**yerD (Glutamate synthase large subunit-like protein YerD), Bacillus subtilis**

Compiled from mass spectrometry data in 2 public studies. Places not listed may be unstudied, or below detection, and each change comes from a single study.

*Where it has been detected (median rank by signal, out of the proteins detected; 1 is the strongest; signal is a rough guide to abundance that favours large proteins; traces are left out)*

- pellicle biofilm — #1400 of 2500 (1 study)

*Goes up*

- 3% ethanol (60 min) vs untreated, in rsbRA/rsbS stop-codon strain [Bacillus subtilis PY79 cells with stop codons in rsbRA and rsbS and deletion of other stressosome components]: quantified only in Stop ethanol (n=3)

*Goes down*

- 20 h vs 8 h of biofilm growth [pellicle biofilm of Bacillus subtilis NCIB 3610]: 82× (n=3)
- 32 h vs 8 h of biofilm growth [pellicle biofilm of Bacillus subtilis NCIB 3610]: 23× (n=3)